# Triose phosphate isomerase2 (LOC100193000) in Zea mays [A0A804MQ93]

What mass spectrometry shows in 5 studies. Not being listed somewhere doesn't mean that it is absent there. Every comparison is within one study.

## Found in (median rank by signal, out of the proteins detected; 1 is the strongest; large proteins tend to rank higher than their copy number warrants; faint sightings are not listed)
root [#360 of 1000 (3 studies, 310 to 630)]
leaf [#650 of 1500 (3 studies, 270 to 930)]
callus [#770 of 1400 (1 study)]

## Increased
callus induced from mature embryo (one month) vs mature embryo — callus induced in culture from mature zygotic embryos of maize Tuxpeño VS-535 vs mature zygotic embryos of maize Tuxpeño VS-535 — 3× (n=3)

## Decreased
PEG osmotic stress vs control in sensitive line — leaves of popcorn maize seedlings of the osmotic-sensitive inbred line 1877-3 — 2× (n=3)